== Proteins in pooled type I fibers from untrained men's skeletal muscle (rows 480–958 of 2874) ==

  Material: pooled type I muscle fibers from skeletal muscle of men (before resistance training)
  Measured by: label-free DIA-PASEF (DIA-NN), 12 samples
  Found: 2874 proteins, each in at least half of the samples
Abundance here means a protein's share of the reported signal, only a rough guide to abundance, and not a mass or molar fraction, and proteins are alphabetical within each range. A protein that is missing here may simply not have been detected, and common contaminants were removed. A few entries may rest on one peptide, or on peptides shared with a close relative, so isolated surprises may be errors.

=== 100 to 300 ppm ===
Alpha-2-macroglobulin (A2M); Actin-binding LIM protein 2 (ABLIM2); Short/branched chain specific acyl-CoA dehydrogenase, mitochondrial (ACADSB); Cytoplasmic aconitate hydratase (ACO1); Alpha-centractin (ACTR1A); Aminoacylase-1 (ACY1); Alcohol dehydrogenase class-3 (ADH5); Adiponectin (ADIPOQ); Adenylosuccinate lyase (ADSL); Mitochondrial inner membrane m-AAA protease component AFG3L2 (AFG3L2); Adenosylhomocysteinase (AHCY); Alpha-2-HS-glycoprotein (AHSG); Aminoacyl tRNA synthase complex-interacting multifunctional protein 1 (AIMP1); Aminoacyl tRNA synthase complex-interacting multifunctional protein 2 (AIMP2); Adenylate kinase 2, mitochondrial (AK2); Aldo-keto reductase family 1 member C2 (AKR1C2); Aflatoxin B1 aldehyde reductase member 2 (AKR7A2); Aldehyde dehydrogenase X, mitochondrial (ALDH1B1); Cytosolic 10-formyltetrahydrofolate dehydrogenase (ALDH1L1); Succinate-semialdehyde dehydrogenase, mitochondrial (ALDH5A1); Annexin A11 (ANXA11); Annexin A3 (ANXA3); Acylamino-acid-releasing enzyme (APEH); Apolipoprotein A-IV (APOA4); Apolipoprotein B-100 (APOB); Beta-2-glycoprotein 1 (APOH); ADP-ribosylation factor 1 (ARF1); PRA1 family protein 3 (ARL6IP5); ADP-ribosylation factor-like protein 8B (ARL8B); Arylsulfatase B (ARSB).
Bifunctional purine biosynthesis protein ATIC (ATIC); Sodium/potassium-transporting ATPase subunit alpha-2 (ATP1A2); Sodium/potassium-transporting ATPase subunit beta-1 (ATP1B1); ATP synthase F(1) complex subunit delta, mitochondrial (ATP5F1D); ATP synthase F(0) complex subunit j, mitochondrial (ATP5MJ); Attractin (ATRN); Zinc-alpha-2-glycoprotein (AZGP1); Bcl-2-like protein 13 (BCL2L13); D-beta-hydroxybutyrate dehydrogenase, mitochondrial (BDH1); eIF5-mimic protein 1 (BZW2); Ester hydrolase C11orf54 (C11orf54); Complement C3 (C3); Calcium-binding protein 39 (CAB39); Voltage-dependent L-type calcium channel subunit alpha-1S (CACNA1S); Voltage-dependent calcium channel subunit alpha-2/delta-1 (CACNA2D1); Voltage-dependent L-type calcium channel subunit beta-1 (CACNB1); Voltage-dependent calcium channel gamma-1 subunit (CACNG1); Calreticulin (CALR); Cullin-associated NEDD8-dissociated protein 2 (CAND2); Calnexin (CANX); Adenylyl cyclase-associated protein 2 (CAP2); Calpain-1 catalytic subunit (CAPN1); Calpain-2 catalytic subunit (CAPN2); Calpain-3 (CAPN3); Caspase recruitment domain-containing protein 19 (CARD19); Caveolin-1 (CAV1); Caveolae-associated protein 1 (CAVIN1); T-complex protein 1 subunit beta (CCT2); T-complex protein 1 subunit gamma (CCT3); T-complex protein 1 subunit epsilon (CCT5).
T-complex protein 1 subunit eta (CCT7); T-complex protein 1 subunit theta (CCT8); Cell division control protein 42 homolog (CDC42); Cell division cycle 5-like protein (CDC5L); Cadherin-13 (CDH13); Cofilin-1 (CFL1); CDGSH iron-sulfur domain-containing protein 2 (CISD2); Clathrin heavy chain 1 (CLTC); Collagen alpha-1(XV) chain (COL15A1); Collagen alpha-2(IV) chain (COL4A2); Collagen alpha-2(VI) chain (COL6A2); COP9 signalosome complex subunit 2 (COPS2); COP9 signalosome complex subunit 3 (COPS3); COP9 signalosome complex subunit 4 (COPS4); COP9 signalosome complex subunit 5 (COPS5); COP9 signalosome complex subunit 7a (COPS7A); Coenzyme Q-binding protein COQ10 homolog A, mitochondrial (COQ10A); 2-methoxy-6-polyprenyl-1,4-benzoquinol methylase, mitochondrial (COQ5); Ubiquinone biosynthesis monooxygenase COQ6, mitochondrial (COQ6); NADPH-dependent 3-demethoxyubiquinone 3-hydroxylase, mitochondrial (COQ7); Coronin-6 (CORO6); Carnitine O-palmitoyltransferase 1, muscle isoform (CPT1B); Casein kinase II subunit beta (CSNK2B); Cathepsin B (CTSB); Cullin-3 (CUL3); Cullin-4A (CUL4A); Protein CutA (CUTA); Copper homeostasis protein cutC homolog (CUTC); Cytochrome b5 (CYB5A); Ubiquitin carboxyl-terminal hydrolase CYLD (CYLD).
CXXC motif containing zinc binding protein (CZIB); Lipoamide acyltransferase component of branched-chain alpha-keto acid dehydrogenase complex, mitochondrial (DBT); Dynactin subunit 2 (DCTN2); DCN1-like protein 1 (DCUN1D1); N(G),N(G)-dimethylarginine dimethylaminohydrolase 1 (DDAH1); Dolichyl-diphosphooligosaccharide--protein glycosyltransferase 48 kDa subunit (DDOST); ATP-dependent RNA helicase DDX1 (DDX1); Spliceosome RNA helicase DDX39B (DDX39B); ATP-dependent RNA helicase DDX3Y (DDX3Y); Dehydrogenase/reductase SDR family member 7 (DHRS7); Dehydrogenase/reductase SDR family member 7C (DHRS7C); Diablo IAP-binding mitochondrial protein (DIABLO); Dystrophin (DMD); Dynein axonemal heavy chain 10 (DNAH10); DnaJ homolog subfamily B member 4 (DNAJB4); Aspartyl aminopeptidase (DNPEP); Dihydropyrimidinase-related protein 2 (DPYSL2); Dual specificity phosphatase 29 (DUSP29); Cytoplasmic dynein 1 heavy chain 1 (DYNC1H1); Nondiscriminating glutamyl-tRNA synthetase EARS2, mitochondrial (EARS2); Enoyl-CoA hydratase domain-containing protein 3, mitochondrial (ECHDC3); Proteasome adapter and scaffold protein ECM29 (ECPAS); Elongation factor 1-alpha 1 (EEF1A1); Elongation factor 1-beta (EEF1B2); Elongation factor 1-delta (EEF1D); Eukaryotic translation initiation factor 1 (EIF1); Translation initiation factor eIF2B subunit beta (EIF2B2); Eukaryotic translation initiation factor 2 subunit 3 (EIF2S3); Eukaryotic translation initiation factor 3 subunit K (EIF3K); Eukaryotic translation initiation factor 3 subunit L (EIF3L).
Eukaryotic translation initiation factor 5 (EIF5); Eukaryotic translation initiation factor 6 (EIF6); Elongin-C (ELOC); Endonuclease domain-containing 1 protein (ENDOD1); Laforin (EPM2A); Extended synaptotagmin-2 (ESYT2); Fatty acid-binding protein 5 (FABP5); Oxaloacetate tautomerase FAHD2A, mitochondrial (FAHD2A); Ferrochelatase, mitochondrial (FECH); Fermitin family homolog 2 (FERMT2); Fibrinogen alpha chain (FGA); Fibrinogen beta chain (FGB); Fibrinogen gamma chain (FGG); Mitochondrial fission 1 protein (FIS1); Fructosamine-3-kinase (FN3K); Fascin (FSCN1); FYVE and coiled-coil domain-containing protein 1 (FYCO1); Guanidinoacetate N-methyltransferase (GAMT); Glycine--tRNA ligase (GARS1); Vitamin D-binding protein (GC); ATPase GET3 (GET3); Gamma-glutamylcyclotransferase (GGCT); GRB10-interacting GYF protein 2 (GIGYF2); Glutaredoxin-related protein 5, mitochondrial (GLRX5); Guanine nucleotide-binding protein G(i) subunit alpha-2 (GNAI2); Golgin subfamily A member 4 (GOLGA4); Alanine aminotransferase 1 (GPT); Phospholipid hydroperoxide glutathione peroxidase GPX4 (GPX4); Growth factor receptor-bound protein 2 (GRB2); Gelsolin (GSN).
Glutathione S-transferase Mu 1 (GSTM1); Maleylacetoacetate isomerase (GSTZ1); Histone H2A type 2-C (H2AC20); Histone H2A type 1-B/E (H2AC4); Hemoglobin subunit gamma-1 (HBG1); Hepatoma-derived growth factor (HDGF); Haloacid dehalogenase-like hydrolase domain-containing 5 (HDHD5); Hexokinase-1 (HK1); Biotin--protein ligase (HLCS); High mobility group protein B1 (HMGB1); Heterogeneous nuclear ribonucleoprotein A1 (HNRNPA1); Heterogeneous nuclear ribonucleoprotein A3 (HNRNPA3); Heterogeneous nuclear ribonucleoprotein M (HNRNPM); Homer protein homolog 1 (HOMER1); Hemopexin (HPX); Very-long-chain 3-oxoacyl-CoA reductase (HSD17B12); Putative heat shock protein HSP 90-beta 4 (HSP90AB4P); Endoplasmin (HSP90B1); Heat shock protein beta-8 (HSPB8); Iron-sulfur cluster assembly factor IBA57, mitochondrial (IBA57); Isocitrate dehydrogenase [NAD] subunit beta, mitochondrial (IDH3B); Isocitrate dehydrogenase [NAD] subunit gamma, mitochondrial (IDH3G); Isopentenyl-diphosphate Delta-isomerase 1 (IDI1); Probable non-functional immunoglobulin kappa variable 3-7 (IGKV3-7); Immunoglobulin kappa variable 4-1 (IGKV4-1); 2-hydroxyacyl-CoA lyase 2 (ILVBL); Inosine-5'-monophosphate dehydrogenase 2 (IMPDH2); Importin-5 (IPO5); Isochorismatase domain-containing protein 2 (ISOC2); Junctophilin-2 (JPH2).
Junction plakoglobin (JUP); Voltage-gated potassium channel KCNC1 (KCNC1); Kininogen-1 (KNG1); Importin subunit alpha-4 (KPNA3); Importin subunit beta-1 (KPNB1); L-2-hydroxyglutarate dehydrogenase, mitochondrial (L2HGDH); Serine beta-lactamase-like protein LACTB, mitochondrial (LACTB); Laminin subunit alpha-2 (LAMA2); Laminin subunit beta-1 (LAMB1); Laminin subunit beta-2 (LAMB2); Ragulator complex protein LAMTOR5 (LAMTOR5); Leucine carboxyl methyltransferase 1 (LCMT1); LIM and senescent cell antigen-like-containing domain protein 1 (LIMS1); Protein ERGIC-53 (LMAN1); Leishmanolysin-like peptidase (LMLN); Leiomodin-3 (LMOD3); Lon protease homolog, mitochondrial (LONP1); Leucine-rich repeat-containing protein 20 (LRRC20); Leucine-rich repeat-containing protein 39 (LRRC39); Lanosterol synthase (LSS); Acyl-protein thioesterase 1 (LYPLA1); Lysophospholipase-like protein 1 (LYPLAL1); Complex III assembly factor LYRM7 (LYRM7); Lysozyme C (LYZ); Core histone macro-H2A.1 (MACROH2A1); Amine oxidase [flavin-containing] B (MAOB); Dual specificity mitogen-activated protein kinase kinase 6 (MAP2K6); Mitogen-activated protein kinase kinase kinase 20 (MAP3K20); Microtubule-associated protein 4 (MAP4); Mitogen-activated protein kinase 14 (MAPK14).
Microtubule-associated protein RP/EB family member 2 (MAPRE2); Methylcrotonoyl-CoA carboxylase beta chain, mitochondrial (MCCC2); DNA replication licensing factor MCM2 (MCM2); Malignant T-cell-amplified sequence 1 (MCTS1); NADP-dependent malic enzyme (ME1); NAD-dependent malic enzyme, mitochondrial (ME2); Enoyl-[acyl-carrier-protein] reductase, mitochondrial (MECR); Microfibril-associated glycoprotein 4 (MFAP4); Glutathione S-transferase 3, mitochondrial (MGST3); MICOS complex subunit MIC10 (MICOS10); Mitochondrial pyruvate carrier 2 (MPC2); Multiple PDZ domain protein (MPDZ); 3-mercaptopyruvate sulfurtransferase (MPST); NADH-ubiquinone oxidoreductase chain 2 (MT-ND2); C-1-tetrahydrofolate synthase, cytoplasmic (MTHFD1); Myotrophin (MTPN); Metaxin-2 (MTX2); Musculoskeletal embryonic nuclear protein 1 (MUSTN1); Myosin-binding protein H (MYBPH); Myosin-15 (MYH15); Myosin-7B (MYH7B); Myosin-9 (MYH9); Myosin regulatory light chain 12B (MYL12B); Myosin light polypeptide 6 (MYL6); Myopalladin (MYPN); Nascent polypeptide-associated complex subunit alpha, muscle-specific form (NACA); Nucleosome assembly protein 1-like 1 (NAP1L1); Alpha-soluble NSF attachment protein (NAPA); Asparagine--tRNA ligase, cytoplasmic (NARS1); NAD(P)H-hydrate epimerase (NAXE).
NADH dehydrogenase [ubiquinone] 1 alpha subcomplex subunit 1 (NDUFA1); NADH dehydrogenase [ubiquinone] 1 alpha subcomplex subunit 11 (NDUFA11); NADH dehydrogenase [ubiquinone] 1 alpha subcomplex assembly factor 3 (NDUFAF3); NADH dehydrogenase [ubiquinone] 1 beta subcomplex subunit 1 (NDUFB1); NADH dehydrogenase [ubiquinone] 1 beta subcomplex subunit 7 (NDUFB7); NADH dehydrogenase [ubiquinone] 1 subunit C1, mitochondrial (NDUFC1); Nidogen-1 (NID1); Nidogen-2 (NID2); NIF3-like protein 1 (NIF3L1); NLR family member X1 (NLRX1); Probable aminopeptidase NPEPL1 (NPEPL1); Nucleophosmin (NPM1); Ribosyldihydronicotinamide dehydrogenase [quinone] (NQO2); NSFL1 cofactor p47 (NSFL1C); Cytosolic 5'-nucleotidase 1A (NT5C1A); OCIA domain-containing protein 1 (OCIAD1); Obg-like ATPase 1 (OLA1); Dynamin-like GTPase OPA1, mitochondrial (OPA1); Ubiquitin thioesterase OTUB1 (OTUB1); Protein kinase C and casein kinase substrate in neurons protein 3 (PACSIN3); Platelet-activating factor acetylhydrolase IB subunit alpha2 (PAFAH1B2); 4'-phosphopantetheine phosphatase (PANK4); Pre-B-cell leukemia transcription factor-interacting protein 1 (PBXIP1); Pterin-4-alpha-carbinolamine dehydratase (PCBD1); Propionyl-CoA carboxylase alpha chain, mitochondrial (PCCA); Propionyl-CoA carboxylase beta chain, mitochondrial (PCCB); Prenylcysteine oxidase 1 (PCYOX1); Ethanolamine-phosphate cytidylyltransferase (PCYT2); Pyruvate dehydrogenase protein X component, mitochondrial (PDHX); Protein disulfide-isomerase A3 (PDIA3).
Protein disulfide-isomerase A4 (PDIA4); [Pyruvate dehydrogenase (acetyl-transferring)] kinase isozyme 2, mitochondrial (PDK2); Xaa-Pro dipeptidase (PEPD); PGC-1 and ERR-induced regulator in muscle protein 1 (PERM1); Prefoldin subunit 6 (PFDN6); Phosphoglycerate mutase 1 (PGAM1); Glycerol-3-phosphate phosphatase (PGP); Membrane-associated progesterone receptor component 2 (PGRMC2); Phosphorylated adapter RNA export protein (PHAX); Phosphorylase b kinase regulatory subunit alpha, skeletal muscle isoform (PHKA1); Phosphorylase b kinase gamma catalytic chain, skeletal muscle/heart isoform (PHKG1); Presequence protease, mitochondrial (PITRM1); 1-phosphatidylinositol 4,5-bisphosphate phosphodiesterase delta-4 (PLCD4); Perilipin-4 (PLIN4); Plastin-3 (PLS3); Plexin-D1 (PLXND1); Mitochondrial-processing peptidase subunit beta (PMPCB); Pyridoxine-5'-phosphate oxidase (PNPO); POTE ankyrin domain family member F (POTEF); POTE ankyrin domain family member I (POTEI); Inorganic pyrophosphatase (PPA1); Inorganic pyrophosphatase 2, mitochondrial (PPA2); Liprin-alpha-4 (PPFIA4); Peptidyl-prolyl cis-trans isomerase B (PPIB); Serine/threonine-protein phosphatase PP1-beta catalytic subunit (PPP1CB); Serine/threonine-protein phosphatase 2A catalytic subunit beta isoform (PPP2CB); Serine/threonine-protein phosphatase 2B catalytic subunit beta isoform (PPP3CB); Serine/threonine-protein phosphatase 5 (PPP5C); 5'-AMP-activated protein kinase catalytic subunit alpha-2 (PRKAA2); 5'-AMP-activated protein kinase subunit beta-2 (PRKAB2).
cAMP-dependent protein kinase type II-alpha regulatory subunit (PRKAR2A); Proline-rich basic protein 1 (PROB1); Proteasome subunit alpha type-3 (PSMA3); Proteasome subunit alpha type-4 (PSMA4); Proteasome subunit alpha type-6 (PSMA6); Proteasome subunit beta type-2 (PSMB2); Proteasome subunit beta type-4 (PSMB4); Proteasome subunit beta type-5 (PSMB5); Proteasome subunit beta type-6 (PSMB6); 26S proteasome regulatory subunit 6A (PSMC3); 26S proteasome regulatory subunit 6B (PSMC4); 26S proteasome non-ATPase regulatory subunit 13 (PSMD13); 26S proteasome non-ATPase regulatory subunit 2 (PSMD2); 26S proteasome non-ATPase regulatory subunit 4 (PSMD4); 26S proteasome non-ATPase regulatory subunit 8 (PSMD8); Proteasome activator complex subunit 1 (PSME1); Proteasome activator complex subunit 2 (PSME2); Polypyrimidine tract-binding protein 1 (PTBP1); Prostaglandin E synthase 2 (PTGES2); Prostaglandin E synthase 3 (PTGES3); Prostaglandin reductase 2 (PTGR2); Serine/threonine-protein phosphatase 2A activator (PTPA); Poly(U)-binding-splicing factor PUF60 (PUF60); Glutamine--tRNA ligase (QARS1); Dihydropteridine reductase (QDPR); Ras-related protein Rab-21 (RAB21); Ras-related protein Rab-7a (RAB7A); Small ribosomal subunit protein RACK1 (RACK1); GTP-binding nuclear protein Ran (RAN); Ribokinase (RBKS).
RNA-binding protein 3 (RBM3); E3 ubiquitin-protein ligase RBX1 (RBX1); Transforming protein RhoA (RHOA); Large ribosomal subunit protein uL15 (RPL27A); Large ribosomal subunit protein uL6 (RPL9); Large ribosomal subunit protein uL10 (RPLP0); Large ribosomal subunit protein P1 (RPLP1); Small ribosomal subunit protein uS13 (RPS18); Small ribosomal subunit protein eS21 (RPS21); Small ribosomal subunit protein eS28 (RPS28); Small ribosomal subunit protein uS3 (RPS3); Ribosomal protein S6 kinase alpha-3 (RPS6KA3); Small ribosomal subunit protein uS2 (RPSA); RNA 3'-terminal phosphate cyclase (RTCA); Protein S100-A10 (S100A10); Small COPII coat GTPase SAR1A (SAR1A); Protein SCO1 homolog, mitochondrial (SCO1); Alpha-1-antichymotrypsin (SERPINA3); Leukocyte elastase inhibitor (SERPINB1); Antithrombin-III (SERPINC1); Beta-sarcoglycan (SGCB); Gamma-sarcoglycan (SGCG); NAD-dependent protein deacylase sirtuin-5, mitochondrial (SIRT5); ADP/ATP translocase 3 (SLC25A6); Band 3 anion transport protein (SLC4A1); SRA stem-loop-interacting RNA-binding protein, mitochondrial (SLIRP); Sarcolemmal membrane-associated protein (SLMAP); Smoothelin-like protein 2 (SMTNL2); Alpha-1-syntrophin (SNTA1); Beta-2-syntrophin (SNTB2).
Sorbin and SH3 domain-containing protein 1 (SORBS1); Spectrin beta chain, erythrocytic (SPTB); SRSF protein kinase 2 (SRPK2); Serine/arginine-rich splicing factor 3 (SRSF3); Single-stranded DNA-binding protein, mitochondrial (SSBP1); Hsc70-interacting protein (ST13); Serine-threonine kinase receptor-associated protein (STRAP); Succinate--CoA ligase [GDP-forming] subunit beta, mitochondrial (SUCLG2); SUN domain-containing protein 2 (SUN2); Heterogeneous nuclear ribonucleoprotein Q (SYNCRIP); Synaptopodin (SYNPO); Synaptopodin 2-like protein (SYNPO2L); Translational activator of cytochrome c oxidase 1 (TACO1); Transgelin-2 (TAGLN2); TBC1 domain family member 15 (TBC1D15); Mitochondrial import inner membrane translocase subunit TIM44 (TIMM44); Mitochondrial import inner membrane translocase subunit TIM50 (TIMM50); Mitochondrial import inner membrane translocase subunit Tim8 A (TIMM8A); Transmembrane protein 11, mitochondrial (TMEM11); Transmembrane protein 126A (TMEM126A); Transmembrane protein 143 (TMEM143); Thioredoxin-related transmembrane protein 4 (TMX4); Toll-interacting protein (TOLLIP); Target of Myb1 membrane trafficking protein (TOM1); Mitochondrial import receptor subunit TOM70 (TOMM70); Tripeptidyl-peptidase 1 (TPP1); Tripeptidyl-peptidase 2 (TPP2); Tryptase beta-2 (TPSB2); Heat shock protein 75 kDa, mitochondrial (TRAP1); Transthyretin (TTR).
Tubulin alpha-1B chain (TUBA1B); Tubulin alpha-8 chain (TUBA8); Twinfilin-2 (TWF2); Beta-taxilin (TXLNB); Thioredoxin-like protein 1 (TXNL1); Ubiquitin-associated protein 2 (UBAP2); Ubiquitin-conjugating enzyme E2 B (UBE2B); Ubiquitin-conjugating enzyme E2 G1 (UBE2G1); Ubiquitin-conjugating enzyme E2 variant 2 (UBE2V2); Nucleolar transcription factor 1 (UBTF); UBX domain-containing protein 1 (UBXN1); Ubiquitin carboxyl-terminal hydrolase isozyme L3 (UCHL3); Protein unc-45 homolog B (UNC45B); Ubiquitin carboxyl-terminal hydrolase 14 (USP14); Ubiquitin carboxyl-terminal hydrolase 15 (USP15); Vesicle-associated membrane protein-associated protein A (VAPA); Vinculin (VCL); Xin actin-binding repeat-containing protein 2 (XIRP2); Xaa-Pro aminopeptidase 1 (XPNPEP1); X-ray repair cross-complementing protein 6 (XRCC6); Y-box-binding protein 3 (YBX3); 14-3-3 protein beta/alpha (YWHAB).

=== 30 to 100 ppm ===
ATP-binding cassette sub-family F member 1 (ABCF1); Acetyl-CoA carboxylase 2 (ACACB); Actin, alpha cardiac muscle 1 (ACTC1); Neuroblast differentiation-associated protein AHNAK (AHNAK); Aldo-keto reductase family 1 member C3 (AKR1C3); Alpha-aminoadipic semialdehyde dehydrogenase (ALDH7A1); Fructose-bisphosphate aldolase C (ALDOC); Apolipoprotein A-II (APOA2); Chloride intracellular channel protein 5 (CLIC5); COX assembly mitochondrial protein homolog (CMC1); Casein kinase II subunit alpha (CSNK2A1); ATP synthase subunit s, mitochondrial (DMAC2L); Enolase-phosphatase E1 (ENOPH1); Bifunctional epoxide hydrolase 2 (EPHX2); Farnesyl pyrophosphate synthase (FDPS); Filamin-A (FLNA); Filamin-B (FLNB); Neutral alpha-glucosidase AB (GANAB); Glutaredoxin-3 (GLRX3); Haloacid dehalogenase-like hydrolase domain-containing protein 2 (HDHD2); Adenosine 5'-monophosphoramidase HINT2 (HINT2); Heterogeneous nuclear ribonucleoprotein A/B (HNRNPAB); Peroxisomal multifunctional enzyme type 2 (HSD17B4); Iron-sulfur cluster assembly 2 homolog, mitochondrial (ISCA2); Glutathione S-transferase LANCL1 (LANCL1); Mitochondrial proton/calcium exchanger protein (LETM1); Galectin-3 (LGALS3); S-methyl-5'-thioadenosine phosphorylase (MTAP).
Myosin-14 (MYH14); NEDD8-activating enzyme E1 regulatory subunit (NAE1); Nicotinamide phosphoribosyltransferase (NAMPT); Nucleolin (NCL); NADH dehydrogenase [ubiquinone] 1 alpha subcomplex subunit 12 (NDUFA12); NADH dehydrogenase [ubiquinone] 1 beta subcomplex subunit 6 (NDUFB6); Nexilin (NEXN); Platelet-activating factor acetylhydrolase IB subunit beta (PAFAH1B1); Programmed cell death 6-interacting protein (PDCD6IP); [Pyruvate dehydrogenase [acetyl-transferring]]-phosphatase 1, mitochondrial (PDP1); Peptidyl-prolyl cis-trans isomerase NIMA-interacting 1 (PIN1); Purine nucleoside phosphorylase (PNP); POTE ankyrin domain family member E (POTEE); Glucosidase 2 subunit beta (PRKCSH); cGMP-dependent protein kinase 1 (PRKG1); Peroxiredoxin-like 2A (PRXL2A); Proteasome subunit alpha type-7 (PSMA7); 26S proteasome non-ATPase regulatory subunit 11 (PSMD11); Proteasome inhibitor PI31 subunit (PSMF1); Ras-related protein Ral-A (RALA); 2-iminobutanoate/2-iminopropanoate deaminase (RIDA); Dolichyl-diphosphooligosaccharide--protein glycosyltransferase subunit 1 (RPN1); RNA-splicing ligase RtcB homolog (RTCB); Vesicle-trafficking protein SEC22b (SEC22B); SH3 and cysteine-rich domain-containing protein 3 (STAC3); Stomatin (STOM); TATA-binding protein-associated factor 2N (TAF15); Transcription factor A, mitochondrial (TFAM).
Dimethyladenosine transferase 2, mitochondrial (TFB2M); Transmembrane protein 43 (TMEM43); Troponin I, fast skeletal muscle (TNNI2); Tripartite motif-containing protein 54 (TRIM54); Cdc42-interacting protein 4 (TRIP10); Ubiquitin-conjugating enzyme E2 D3 (UBE2D3); Ubiquilin-1 (UBQLN1); Ubiquitin carboxyl-terminal hydrolase isozyme L1 (UCHL1); Ubiquitin carboxyl-terminal hydrolase 5 (USP5); Utrophin (UTRN); Centromere/kinetochore protein zw10 homolog (ZW10).